leucine zipper-EF-hand-containing transmembrane protein 1 (AtLETM1) in Arabidopsis thaliana

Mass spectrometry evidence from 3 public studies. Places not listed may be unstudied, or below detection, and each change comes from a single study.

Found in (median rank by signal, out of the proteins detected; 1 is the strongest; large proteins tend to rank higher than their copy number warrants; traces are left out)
- root; no. 3000 of 4800 (1 study)
- seedling; no. 3800 of 5800 (1 study)

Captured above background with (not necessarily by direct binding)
- TurboID-ROP6 pull-down vs TurboID-YFP alone, both mock-treated [streptavidin pull-downs from 7-day-old Arabidopsis thaliana seedlings expressing TurboID-Venus-ROP6 vs streptavidin pull-downs from 7-day-old Arabidopsis thaliana seedlings expressing TurboID-YFP]: 3.9x (n=3)